# Escherichia coli Phosphoglycerol transferase I (mdoB)

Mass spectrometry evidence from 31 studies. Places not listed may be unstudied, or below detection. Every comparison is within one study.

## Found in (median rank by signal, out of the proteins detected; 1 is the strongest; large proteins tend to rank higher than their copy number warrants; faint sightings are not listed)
- cultured cells  #1000 of 2000 (20 studies, middle half 930 to 1200)
- cultured cells (Escherichia coli with Escherichia virus T7)  #1500 of 2700 (1 study)
- cultured cells (Escherichia coli with Escherichia phage hildybeyeler)  #1400 of 2400 (1 study)
- biofilm  #1400 of 2100 (2 studies, 1200 to 1600)

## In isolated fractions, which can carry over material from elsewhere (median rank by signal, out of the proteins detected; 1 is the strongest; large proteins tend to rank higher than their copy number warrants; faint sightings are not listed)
- cultured cells, membrane vesicles, gradient fraction 4  #60 of 2000 (1 study)
- cultured cells, membrane vesicles, gradient fraction 5  #64 of 2000 (1 study)
- cultured cells, membrane vesicles, gradient fraction 3  #62 of 1600 (1 study)
- cultured cells, membrane vesicles, gradient fraction 6  #83 of 2000 (1 study)
- cultured cells, membranes  #100 of 2000 (1 study)
- cultured cells, membrane vesicles, gradient fraction 7  #110 of 2000 (1 study)
- cultured cells, membrane vesicles, gradient fraction 2  #69 of 760 (1 study)
- cultured cells, membrane vesicles, gradient fraction 11  #160 of 1900 (1 study)
- cultured cells, membrane vesicles, gradient fraction 8  #190 of 2000 (1 study)
- cultured cells, 50S ribosomal particles  #150 of 860 (1 study)
- cultured cells, 20S particles  #200 of 1100 (1 study)
- cultured cells, 40S particles  #230 of 1000 (1 study)
- cultured cells, 30S ribosomal particles  #270 of 1000 (1 study)

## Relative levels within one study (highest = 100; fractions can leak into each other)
- fractions of cultured cells: membrane vesicles, gradient fraction 4 100, membrane vesicles, gradient fraction 3 91, membrane vesicles, gradient fraction 5 80, membrane vesicles, gradient fraction 2 65, down to membrane vesicles 36
- fractions of cultured cells: Tris/Triton X-100-soluble fraction 100

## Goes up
- periplasmic hGH production (Hbp signal peptide) vs empty vector, in Escherichia coli W3110 Δrha cells carrying a rhamnose-inducible expression vector, grown in LB: quantified only in Hbp-hGH (n=3)
- lon E240K suppressor vs rnpA49 parent, both at 40 C, in Escherichia coli K-12 MG1655 cultures: 1.6-fold (n=2)
- 5x rnpA49 amplification vs rnpA49 parent, both at 30 C, in Escherichia coli K-12 MG1655 cultures: 1.3-fold (n=2)
- 5x rnpA49 amplification vs rnpA49 parent, both at 40 C, in Escherichia coli K-12 MG1655 cultures: 2.1-fold (n=2)
- cystobactamid-resistant mutant vs wild type, in Escherichia coli clinical isolate 2 cultured to early stationary phase: 1.5-fold (n=4)
- tusA deletion vs wild type, in Escherichia coli BW25113 cells grown anaerobically in LB with nitrate: quantified only in ΔtusA (n=3)
- tolC ybjP double deletion vs wild type, stationary phase, in Escherichia coli BW25113 cells grown in Mueller Hinton broth, stationary phase: 1.6-fold (n=3)
- tsp deletion vs wild type, in Escherichia coli K-12 MG1655 cells in late stationary phase LB culture: 13-fold (n=3)

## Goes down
- editing-deficient IleRS vs wild-type IleRS, both with clpB deletion and valine added, in Escherichia coli K-12 cells: 1.9-fold (n=4)
- editing-deficient IleRS vs wild-type IleRS, both with clpB deletion and norvaline added, in Escherichia coli K-12 cells: 2.3-fold (n=4)
- valine added vs no addition, editing-deficient IleRS with clpB deletion, in Escherichia coli K-12 cells: 1.9-fold (n=4)
- norvaline added vs no addition, editing-deficient IleRS with clpB deletion, in Escherichia coli K-12 cells: 2.4-fold (n=4); this study has 2 more such comparisons
- carbon starvation (4 h in M9 salts without carbon) vs exponential growth in LB, in Escherichia coli K-12 cultures grown in LB: 3.5-fold (n=2)
- early stationary phase vs exponential phase, in Escherichia coli K-12 DH5α cells grown in M9LB medium: 1.8-fold (n=3)
- Resc4 expression vs natural metC expression, in soluble fraction of E. coli delta metC cells grown in minimal medium to stationary phase: 1.7-fold (n=3)

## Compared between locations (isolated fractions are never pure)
- Tris/Triton X-100-soluble fraction vs Tris-soluble fraction, in Escherichia coli K-12 MG1655 cells grown in LB to early stationary phase: quantified only in Triton-soluble (n=3)